Os11g0484000 – Probable bifunctional methylthioribulose-1-phosphate dehydratase/enolase-phosphatase E1, Oryza sativa

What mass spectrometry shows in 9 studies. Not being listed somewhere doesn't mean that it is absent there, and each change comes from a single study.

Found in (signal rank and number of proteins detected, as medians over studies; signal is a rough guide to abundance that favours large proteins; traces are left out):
- leaf (Oryza sativa with Magnaporthe oryzae)  rank 160 of 2300 (1 study)
- leaf  rank 640 of 6800 (6 studies, 340 to 1500)
- seedling  rank 840 of 4200 (1 study)
- shoot (Oryza sativa with Rhizoctonia solani)  rank 890 of 4300 (1 study)
- seed  rank 1100 of 6000 (1 study)
- shoot  rank 960 of 4300 (1 study)
- anther  rank 1200 of 1700 (1 study)

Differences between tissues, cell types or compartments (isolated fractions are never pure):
- seed vs leaf, in Oryza sativa: 1.6-fold lower (n=3)